Os01g0120300, leucine--tRNA ligase in Oryza sativa

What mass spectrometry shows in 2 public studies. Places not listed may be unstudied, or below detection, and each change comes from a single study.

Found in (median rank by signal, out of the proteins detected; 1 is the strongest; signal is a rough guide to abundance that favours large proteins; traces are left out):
- seedling: no. 1800 of 4200 (1 study)
- shoot: no. 2300 of 4300 (1 study)
- shoot (Oryza sativa with Rhizoctonia solani): no. 2300 of 4300 (1 study)